CELE_F36A2.9 – SGNH_hydro domain-containing protein, Caenorhabditis elegans

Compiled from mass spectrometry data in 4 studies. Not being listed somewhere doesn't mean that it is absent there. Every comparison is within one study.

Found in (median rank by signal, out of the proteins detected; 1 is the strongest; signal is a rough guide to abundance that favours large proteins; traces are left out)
- whole organism  no. 2800 of 5300 (1 study)
- young adult  no. 3200 of 5200 (2 studies, 3100 to 3400)

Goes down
- whole L1 larvae of Caenorhabditis elegans (wild type N2) | UV-B (60 mJ/cm2, 6 h) vs mock treatment | 1.7x (n=5)
- whole L1 larvae of Caenorhabditis elegans lin-52(n771) mutants | UV-B (60 mJ/cm2, 6 h) vs mock treatment | 1.6x (n=5)